**Meiotic nuclear division protein 1 homolog (mnd1), Xenopus laevis**

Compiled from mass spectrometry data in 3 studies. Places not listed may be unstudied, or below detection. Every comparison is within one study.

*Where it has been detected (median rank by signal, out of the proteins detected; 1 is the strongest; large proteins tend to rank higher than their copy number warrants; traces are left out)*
- oocytes | rank 2800 of 5100 (1 study)

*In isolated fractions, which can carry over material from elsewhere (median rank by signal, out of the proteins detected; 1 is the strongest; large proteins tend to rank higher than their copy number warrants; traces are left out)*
- egg extract, chromatin | rank 280 of 1100 (1 study)

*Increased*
- UV-C (2000 J/m2) treated vs untreated sperm chromatin, both in mock-depleted extract — chromatin-bound proteins from sperm chromatin incubated in Xenopus laevis egg extract — 1.8× (n=4)